Zinc finger protein 20 (ZNF20) in Homo sapiens [P17024]

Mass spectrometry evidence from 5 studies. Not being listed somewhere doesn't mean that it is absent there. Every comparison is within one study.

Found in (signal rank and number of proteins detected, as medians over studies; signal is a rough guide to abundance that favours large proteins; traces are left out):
  1BR3-hTERT cells: no. 4200 of 7400 (1 study)
  SW480 cells: no. 4900 of 7900 (1 study)
  SW620 cells: no. 5200 of 7900 (1 study)

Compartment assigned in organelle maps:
  nucleus: NCI-H1975 cells, NCI-H2009 cells

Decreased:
  6 Gy irradiation (48 h) vs untreated, in PBRM1 knockout cells — human 1BR3-hTERT immortalized fibroblasts — 1.4-fold (n=2)
  iPSC 201B7 vs parental dermal fibroblasts — human induced pluripotent stem cells 201B7 vs human dermal fibroblasts HDF1388 in culture — quantified only in Fibroblasts (n=3)

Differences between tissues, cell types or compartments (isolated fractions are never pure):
  nucleus vs cytosol — human neural stem cells — 1.5-fold lower (n=4)